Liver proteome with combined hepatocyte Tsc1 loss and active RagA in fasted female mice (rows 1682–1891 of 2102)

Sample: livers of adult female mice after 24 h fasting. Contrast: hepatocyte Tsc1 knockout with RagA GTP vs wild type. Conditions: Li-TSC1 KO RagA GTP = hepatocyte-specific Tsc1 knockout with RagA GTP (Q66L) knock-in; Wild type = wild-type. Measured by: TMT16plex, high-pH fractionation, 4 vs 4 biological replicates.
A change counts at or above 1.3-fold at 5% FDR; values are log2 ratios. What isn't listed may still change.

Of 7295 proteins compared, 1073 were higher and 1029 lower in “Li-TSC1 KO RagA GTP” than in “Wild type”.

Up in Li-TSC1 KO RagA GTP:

| gene | protein | log2 ratio | replicates agreeing | q |
| --- | --- | --- | --- | --- |
| Mapk3 | Mitogen-activated protein kinase 3 | +0.5 | 4/4 | 1e-06 |
| Arpc5 | Actin-related protein 2/3 complex subunit 5 | +0.5 | 4/4 | 3e-05 |
| Myo9b | Myosin IXb | +0.5 | 4/4 | 2e-06 |
| Eif4b | Eukaryotic translation initiation factor 4B | +0.5 | 4/4 | 1e-05 |
| Npm1 | Nucleophosmin | +0.5 | 4/4 | 1e-05 |
| Riok3 | Serine/threonine-protein kinase RIO3 | +0.5 | 4/4 | 9e-05 |
| Akap13 | A-kinase anchor protein 13 | +0.5 | 4/4 | 2e-06 |
| Q6PIU9 | Uncharacterized protein FLJ45252 homolog | +0.5 | 4/4 | 2e-05 |
| Acsl3 | Fatty acid CoA ligase Acsl3 | +0.5 | 4/4 | 0.0003 |
| Emd | Emerin | +0.5 | 4/4 | 7e-06 |
| Mia2 | Melanoma inhibitory activity protein 2 | +0.5 | 4/4 | 3e-06 |
| Card10 | Caspase recruitment domain-containing protein 10 | +0.5 | 4/4 | 5e-05 |
| Nme2 | Nucleoside diphosphate kinase B | +0.5 | 4/4 | 1e-05 |
| Lrrfip2 | Leucine-rich repeat flightless-interacting protein 2 | +0.5 | 4/4 | 1e-05 |
| Poglut1 | Protein O-glucosyltransferase 1 | +0.4 | 4/4 | 4e-06 |
| Nubp1 | Cytosolic Fe-S cluster assembly factor NUBP1 | +0.4 | 4/4 | 0.0004 |
| Lpcat2 | Lysophosphatidylcholine acyltransferase 2 | +0.4 | 4/4 | 0.03 |
| Cfap36 | Cilia- and flagella-associated protein 36 | +0.4 | 4/4 | 0.002 |
| Ift140 | Intraflagellar transport protein 140 homolog | +0.4 | 4/4 | 0.0004 |
| Lars1 | Leucine--tRNA ligase, cytoplasmic | +0.4 | 4/4 | 2e-06 |
| Rpa1 | Replication protein A 70 kDa DNA-binding subunit | +0.4 | 4/4 | 3e-06 |
| Gigyf2 | GRB10-interacting GYF protein 2 | +0.4 | 4/4 | 2e-06 |
| Dmxl2 | DmX-like protein 2 | +0.4 | 4/4 | 6e-06 |
| Mlkl | Mixed lineage kinase domain-like protein | +0.4 | 4/4 | 4e-05 |
| Anxa6 | Annexin A6 | +0.4 | 4/4 | 8e-06 |
| Mmgt1 | ER membrane protein complex subunit 5 | +0.4 | 4/4 | 0.001 |
| Mcm2 | DNA replication licensing factor MCM2 | +0.4 | 4/4 | 0.003 |
| Abi1 | Abl interactor 1 | +0.4 | 4/4 | 2e-06 |
| Golga3 | Golgin subfamily A member 3 | +0.4 | 4/4 | 6e-06 |
| Gldc | Glycine dehydrogenase (decarboxylating), mitochondrial | +0.4 | 4/4 | 0.0002 |
| H1-2 | Histone H1.2 | +0.4 | 4/4 | 2e-05 |
| Tor3a | Torsin-3A | +0.4 | 4/4 | 0.0002 |
| Triobp | TRIO and F-actin-binding protein | +0.4 | 4/4 | 3e-06 |
| Itgb2 | Integrin beta-2 | +0.4 | 4/4 | 0.003 |
| Os9 | Protein OS-9 | +0.4 | 4/4 | 2e-05 |
| Enpp6 | Glycerophosphocholine cholinephosphodiesterase ENPP6 | +0.4 | 4/4 | 2e-05 |
| Bcap29 | B-cell receptor-associated protein 29 | +0.4 | 4/4 | 5e-06 |
| Dhx29 | ATP-dependent RNA helicase DHX29 | +0.4 | 4/4 | 3e-06 |
| Nemf | Ribosome quality control complex subunit NEMF | +0.4 | 4/4 | 2e-06 |
| Ppp1r12b | Protein phosphatase 1 regulatory subunit 12B | +0.4 | 4/4 | 0.0003 |
| Ciapin1 | Anamorsin | +0.4 | 4/4 | 2e-05 |
| Znf330 | Zinc finger protein 330 | +0.4 | 4/4 | 2e-06 |
| Eif6 | Eukaryotic translation initiation factor 6 | +0.4 | 4/4 | 4e-06 |
| Kifap3 | Kinesin-associated protein 3 | +0.4 | 4/4 | 6e-05 |
| Elmo1 | Engulfment and cell motility protein 1 | +0.4 | 4/4 | 3e-05 |
| Pja2 | E3 ubiquitin-protein ligase Praja-2 | +0.4 | 4/4 | 0.001 |
| Nt5c | 5'(3')-deoxyribonucleotidase, cytosolic type | +0.4 | 4/4 | 1e-05 |
| Cdc26 | Anaphase-promoting complex subunit CDC26 | +0.4 | 4/4 | 7e-05 |
| Itga6 | Integrin alpha-6 | +0.4 | 4/4 | 0.0007 |
| Tmem68 | DGAT1/2-independent enzyme synthesizing storage lipids | +0.4 | 4/4 | 0.0005 |
| Sccpdh | Saccharopine dehydrogenase-like oxidoreductase | +0.4 | 4/4 | 3e-05 |
| Spcs3 | Signal peptidase complex subunit 3 | +0.4 | 4/4 | 0.0007 |
| Lrpap1 | Alpha-2-macroglobulin receptor-associated protein | +0.4 | 4/4 | 9e-06 |
| Pak2 | Serine/threonine-protein kinase PAK 2 | +0.4 | 4/4 | 2e-06 |
| Eif2b1 | Translation initiation factor eIF2B subunit alpha | +0.4 | 4/4 | 1e-05 |
| Casp3 | Caspase-3 | +0.4 | 4/4 | 3e-05 |
| Cnn3 | Calponin-3 | +0.4 | 4/4 | 2e-05 |
| Dop1b | Protein DOP1B | +0.4 | 4/4 | 2e-06 |
| Mesd | LRP chaperone MESD | +0.4 | 4/4 | 9e-06 |
| Tm9sf3 | Transmembrane 9 superfamily member 3 | +0.4 | 4/4 | 3e-05 |
| Cox5a | Cytochrome c oxidase subunit 5A, mitochondrial | +0.4 | 4/4 | 0.01 |
| Hprt1 | Hypoxanthine-guanine phosphoribosyltransferase | +0.4 | 4/4 | 2e-06 |
| Zbtb8os | Protein archease | +0.4 | 4/4 | 0.01 |
| Ndst1 | Bifunctional heparan sulfate N-deacetylase/N-sulfotransferase 1 | +0.4 | 4/4 | 2e-06 |
| Uggt1 | UDP-glucose:glycoprotein glucosyltransferase 1 | +0.4 | 4/4 | 3e-06 |
| Ubap1 | Ubiquitin-associated protein 1 | +0.4 | 4/4 | 9e-06 |
| Fkbp9 | Peptidyl-prolyl cis-trans isomerase FKBP9 | +0.4 | 4/4 | 7e-06 |
| Manf | Mesencephalic astrocyte-derived neurotrophic factor | +0.4 | 4/4 | 3e-05 |
| Plod3 | Multifunctional procollagen lysine hydroxylase and glycosyltransferase LH3 | +0.4 | 4/4 | 6e-05 |
| Tfg | TFG protein | +0.4 | 4/4 | 6e-06 |
| Wdfy4 | WD repeat- and FYVE domain-containing protein 4 | +0.4 | 4/4 | 0.0006 |
| Dctn1 | Dynactin subunit 1 | +0.4 | 4/4 | 2e-06 |
| Trmt6 | tRNA (adenine(58)-N(1))-methyltransferase non-catalytic subunit TRM6 | +0.4 | 4/4 | 2e-06 |
| Rab11fip1 | Rab11 family-interacting protein 1 | +0.4 | 4/4 | 0.0001 |
| Bpnt2 | Golgi-resident adenosine 3',5'-bisphosphate 3'-phosphatase | +0.4 | 4/4 | 3e-05 |
| Oasl2 | 2'-5'-oligoadenylate synthase-like protein 2 | +0.4 | 4/4 | 0.002 |
| Nubp2 | Cytosolic Fe-S cluster assembly factor NUBP2 | +0.4 | 4/4 | 4e-06 |
| Hist1h2af | Histone H2A type 1-F | +0.4 | 4/4 | 0.006 |
| Rps7 | Small ribosomal subunit protein eS7 | +0.4 | 4/4 | 3e-05 |
| Kctd12 | BTB/POZ domain-containing protein KCTD12 | +0.4 | 4/4 | 0.0004 |
| Lztfl1 | Leucine zipper transcription factor-like protein 1 | +0.4 | 4/4 | 3e-06 |
| Rabif | Guanine nucleotide exchange factor MSS4 | +0.4 | 4/4 | 0.0001 |
| Hebp1 | Heme-binding protein 1 | +0.4 | 4/4 | 0.02 |
| Parp4 | Protein mono-ADP-ribosyltransferase PARP4 | +0.4 | 4/4 | 3e-06 |
| Clec11a | C-type lectin domain family 11 member A | +0.4 | 4/4 | 0.008 |
| Prorsd1 | Prolyl-tRNA synthetase associated domain-containing protein 1 | +0.4 | 4/4 | 0.002 |
| Cyp2j6 | Cytochrome P450 2J6 | +0.4 | 4/4 | 0.001 |
| Ramac | RNA guanine-N7 methyltransferase activating subunit | +0.4 | 4/4 | 0.001 |
| Fdft1 | Squalene synthase | +0.4 | 4/4 | 0.005 |
| Mapre1 | Microtubule-associated protein RP/EB family member 1 | +0.4 | 4/4 | 6e-06 |
| Acbd3 | Golgi resident protein GCP60 | +0.4 | 4/4 | 3e-06 |
| Ndrg1 | Protein NDRG1 | +0.4 | 4/4 | 0.0001 |
| Dab2ip | Disabled homolog 2-interacting protein | +0.4 | 4/4 | 5e-05 |
| Glg1 | Golgi apparatus protein 1 | +0.4 | 4/4 | 2e-06 |
| Ensa | Alpha-endosulfine | +0.4 | 4/4 | 3e-05 |
| Gsto1 | Glutathione S-transferase omega-1 | +0.4 | 4/4 | 3e-05 |
| Grb14 | Growth factor receptor-bound protein 14 | +0.4 | 4/4 | 1e-05 |
| Sh3gl1 | Endophilin-A2 | +0.4 | 4/4 | 7e-06 |
| Ptgis | Prostacyclin synthase | +0.4 | 4/4 | 0.003 |
| Eif2b3 | Translation initiation factor eIF2B subunit gamma | +0.4 | 4/4 | 3e-06 |
| Tmem134 | Transmembrane protein 134 | +0.4 | 4/4 | 0.002 |
| Gcc1 | GRIP and coiled-coil domain-containing protein 1 | +0.4 | 4/4 | 1e-05 |
| Baiap2 | BAR/IMD domain-containing adapter protein 2 | +0.4 | 4/4 | 5e-06 |
| Psme3ip1 | PSME3-interacting protein | +0.4 | 4/4 | 0.0002 |
| Srpra | Signal recognition particle receptor subunit alpha | +0.4 | 4/4 | 1e-05 |

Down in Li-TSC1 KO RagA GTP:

| gene name | description | log2 ratio | replicates agreeing | q |
| --- | --- | --- | --- | --- |
| Slmap | Sarcolemmal membrane-associated protein | -0.4 | 4/4 | 2e-06 |
| Tango6 | Transport and Golgi organization protein 6 homolog | -0.4 | 4/4 | 0.01 |
| Kdr | Vascular endothelial growth factor receptor 2 | -0.4 | 4/4 | 0.0004 |
| F7 | Coagulation factor VII | -0.4 | 4/4 | 5e-05 |
| Slc25a46 | Mitochondrial outer membrane protein SLC25A46 | -0.4 | 4/4 | 2e-06 |
| Ing2 | Inhibitor of growth protein 2 | -0.4 | 4/4 | 0.0004 |
| Polr3a | DNA-directed RNA polymerase | -0.4 | 4/4 | 0.002 |
| Oxnad1 | Oxidoreductase NAD-binding domain-containing protein 1 | -0.4 | 4/4 | 7e-06 |
| Clec4f | C-type lectin domain family 4 member F | -0.4 | 4/4 | 0.002 |
| Ak2 | Adenylate kinase 2, mitochondrial | -0.4 | 4/4 | 6e-06 |
| Angptl6 | Angiopoietin-related protein 6 | -0.4 | 4/4 | 0.006 |
| Adam23 | Disintegrin and metalloproteinase domain-containing protein 23 | -0.4 | 4/4 | 6e-05 |
| Polr3f | DNA-directed RNA polymerase III subunit RPC6 | -0.4 | 4/4 | 6e-05 |
| Afg3l2 | Mitochondrial inner membrane m-AAA protease component AFG3L2 | -0.4 | 4/4 | 2e-06 |
| Fahd1 | Oxaloacetate tautomerase FAHD1, mitochondrial | -0.4 | 4/4 | 5e-05 |
| Rdh10 | Retinol dehydrogenase 10 | -0.4 | 4/4 | 0.0003 |
| Phkb | Phosphorylase b kinase regulatory subunit beta | -0.4 | 4/4 | 6e-06 |
| Adgrl2 | Adhesion G protein-coupled receptor L2 | -0.4 | 4/4 | 0.0001 |
| Pi4ka | Phosphatidylinositol 4-kinase alpha | -0.4 | 4/4 | 6e-06 |
| Nfib | Nuclear factor 1 B-type | -0.4 | 4/4 | 0.0001 |
| Cemip2 | Cell surface hyaluronidase | -0.4 | 4/4 | 3e-06 |
| Agap1 | Arf-GAP with GTPase, ANK repeat and PH domain-containing protein 1 | -0.4 | 4/4 | 0.0005 |
| Dnajc22 | DnaJ homolog subfamily C member 22 | -0.4 | 4/4 | 4e-05 |
| Flot2 | Flotillin-2 | -0.4 | 4/4 | 6e-06 |
| Nek3 | Serine/threonine-protein kinase Nek3 | -0.4 | 4/4 | 0.01 |
| Ccnh | Cyclin-H | -0.4 | 4/4 | 0.009 |
| Ndufs1 | NADH-ubiquinone oxidoreductase 75 kDa subunit, mitochondrial | -0.4 | 4/4 | 2e-05 |
| Spart | Spartin | -0.4 | 4/4 | 3e-06 |
| Twnk | Twinkle mtDNA helicase | -0.4 | 4/4 | 0.0002 |
| Tmem33 | Transmembrane protein 33 | -0.4 | 4/4 | 2e-05 |
| Slc37a4 | Solute carrier family 37 (Glucose-6-phosphate transporter), member 4 | -0.4 | 4/4 | 2e-05 |
| Nup107 | Nuclear pore complex protein Nup107 | -0.4 | 4/4 | 2e-06 |
| Atp5f1c | ATP synthase F(1) complex subunit gamma, mitochondrial | -0.4 | 4/4 | 5e-05 |
| Smarca2 | SWI/SNF-related matrix-associated actin-dependent regulator of chromatin subfamily A member 2 | -0.4 | 4/4 | 1e-05 |
| Gys1 | Glycogen [starch] synthase, muscle | -0.4 | 4/4 | 1e-05 |
| Rab30 | Ras-related protein Rab-30 | -0.4 | 4/4 | 0.0001 |
| Acly | ATP-citrate synthase | -0.4 | 4/4 | 0.001 |
| Hagh | Hydroxyacylglutathione hydrolase, mitochondrial | -0.4 | 4/4 | 6e-06 |
| Jmjd1c | Probable JmjC domain-containing histone demethylation protein 2C | -0.4 | 4/4 | 0.0006 |
| Pglyrp2 | N-acetylmuramoyl-L-alanine amidase | -0.4 | 4/4 | 3e-05 |
| Uqcr10 | Cytochrome b-c1 complex subunit 9 | -0.4 | 4/4 | 4e-05 |
| Mtco1 | Cytochrome c oxidase subunit 1 | -0.4 | 4/4 | 5e-06 |
| Suox | Sulfite oxidase, mitochondrial | -0.4 | 4/4 | 2e-06 |
| As3mt | Arsenite methyltransferase | -0.4 | 4/4 | 5e-05 |
| Tmem209 | Transmembrane protein 209 | -0.4 | 4/4 | 2e-05 |
| Nr1h3 | Oxysterols receptor LXR-alpha | -0.4 | 4/4 | 3e-05 |
| Tfam | Transcription factor A, mitochondrial | -0.4 | 4/4 | 4e-06 |
| Pmpca | Mitochondrial-processing peptidase subunit alpha | -0.4 | 4/4 | 3e-06 |
| Sdhd | Succinate dehydrogenase [ubiquinone] cytochrome b small subunit, mitochondrial | -0.4 | 4/4 | 0.0004 |
| Pla2r1 | Secretory phospholipase A2 receptor | -0.4 | 4/4 | 0.004 |
| Rhod | Rho-related GTP-binding protein RhoD | -0.4 | 4/4 | 2e-05 |
| Reln | Reelin | -0.4 | 4/4 | 4e-05 |
| Uqcrc1 | Cytochrome b-c1 complex subunit 1, mitochondrial | -0.4 | 4/4 | 6e-06 |
| Tfb2m | Dimethyladenosine transferase 2, mitochondrial | -0.4 | 4/4 | 0.0004 |
| Nrxn1 | Neurexin-1 | -0.4 | 4/4 | 0.002 |
| Pnpla8 | Calcium-independent phospholipase A2-gamma | -0.4 | 4/4 | 3e-06 |
| Glud1 | Glutamate dehydrogenase 1, mitochondrial | -0.4 | 4/4 | 4e-05 |
| Zmym3 | Zinc finger MYM-type protein 3 | -0.4 | 4/4 | 0.004 |
| Gpcpd1 | Glycerophosphocholine phosphodiesterase GPCPD1 | -0.4 | 4/4 | 0.003 |
| Pdhx | Pyruvate dehydrogenase protein X component, mitochondrial | -0.4 | 4/4 | 5e-06 |
| Thtpa | Thiamine-triphosphatase | -0.4 | 4/4 | 5e-05 |
| Ppara | Peroxisome proliferator-activated receptor alpha | -0.4 | 4/4 | 6e-05 |
| Rnf2 | E3 ubiquitin-protein ligase RING2 | -0.4 | 4/4 | 7e-05 |
| Itga1 | Integrin alpha-1 | -0.4 | 4/4 | 5e-06 |
| Coq6 | Ubiquinone biosynthesis monooxygenase COQ6, mitochondrial | -0.4 | 4/4 | 4e-06 |
| Clcn2 | Chloride channel protein 2 | -0.4 | 4/4 | 0.001 |
| Casp6 | Caspase-6 | -0.4 | 4/4 | 5e-06 |
| Slc25a32 | Solute carrier family 25 member 32 | -0.4 | 4/4 | 0.0001 |
| Abcc9 | ATP-binding cassette sub-family C member 9 | -0.4 | 4/4 | 0.0001 |
| Lsr | Lipolysis-stimulated lipoprotein receptor | -0.4 | 4/4 | 3e-06 |
| Pla2g7 | Platelet-activating factor acetylhydrolase | -0.4 | 4/4 | 0.0007 |
| Gna11 | Guanine nucleotide-binding protein subunit alpha-11 | -0.4 | 4/4 | 3e-06 |
| Flad1 | FAD synthase | -0.4 | 4/4 | 2e-06 |
| Aifm2 | Ferroptosis suppressor protein 1 | -0.4 | 4/4 | 8e-05 |
| Mtfmt | Methionyl-tRNA formyltransferase, mitochondrial | -0.4 | 4/4 | 0.0002 |
| Tdrkh | Tudor and KH domain-containing protein | -0.4 | 4/4 | 0.0007 |
| Dgat2 | Diacylglycerol O-acyltransferase 2 | -0.4 | 4/4 | 0.0002 |
| Sphk1 | Sphingosine kinase 1 | -0.4 | 4/4 | 0.03 |
| Cdkn2c | Cyclin-dependent kinase 4 inhibitor C | -0.4 | 4/4 | 0.002 |
| Ctsh | Pro-cathepsin H | -0.4 | 4/4 | 3e-06 |
| Glb1 | Beta-galactosidase | -0.4 | 4/4 | 1e-05 |
| Ubxn8 | UBX domain-containing protein 8 | -0.4 | 4/4 | 0.007 |
| Ei24 | Etoposide-induced protein 2.4 | -0.4 | 4/4 | 3e-05 |
| Rmnd1 | Required for meiotic nuclear division protein 1 homolog | -0.4 | 4/4 | 5e-06 |
| Fsaf1 | 40S small subunit processome assembly factor 1 | -0.4 | 4/4 | 0.0001 |
| Nup43 | Nucleoporin Nup43 | -0.4 | 4/4 | 2e-05 |
| Endod1 | Endonuclease domain-containing 1 protein | -0.4 | 4/4 | 6e-05 |
| Vwf | von Willebrand factor | -0.4 | 4/4 | 0.001 |
| Tmem132e | Transmembrane protein 132E | -0.4 | 4/4 | 0.0003 |
| Selenoi | Ethanolaminephosphotransferase 1 | -0.4 | 4/4 | 0.0007 |
| Fzd7/Fzd2 | Frizzled-7 | -0.4 | 4/4 | 0.0001 |
| Nit1 | Deaminated glutathione amidase | -0.4 | 4/4 | 5e-05 |
| Iglc2 | Ig lambda-2 chain C region | -0.4 | 4/4 | 0.02 |
| Slc16a10 | Monocarboxylate transporter 10 | -0.4 | 4/4 | 6e-05 |
| Tmtc3 | Protein O-mannosyl-transferase TMTC3 | -0.4 | 4/4 | 9e-06 |
| Mgmt | Methylated-DNA--protein-cysteine methyltransferase | -0.4 | 4/4 | 0.0007 |
| Pi4k2b | Phosphatidylinositol 4-kinase type 2-beta | -0.4 | 4/4 | 3e-06 |
| Vsig4 | V-set and immunoglobulin domain containing 4 | -0.4 | 4/4 | 0.004 |
| Loxl4 | Lysyl oxidase homolog 4 | -0.4 | 4/4 | 0.003 |
| Trub1 | Pseudouridylate synthase TRUB1 | -0.4 | 4/4 | 0.0002 |
| Acsf2 | Medium-chain acyl-CoA ligase ACSF2, mitochondrial | -0.4 | 4/4 | 5e-05 |
| Aifm1 | Apoptosis-inducing factor 1, mitochondrial | -0.4 | 4/4 | 4e-06 |
| Sfswap | Splicing factor, suppressor of white-apricot homolog | -0.4 | 4/4 | 7e-06 |
| Umps | Uridine 5'-monophosphate synthase | -0.4 | 4/4 | 0.0002 |
| Pisd | Phosphatidylserine decarboxylase proenzyme, mitochondrial | -0.4 | 4/4 | 1e-05 |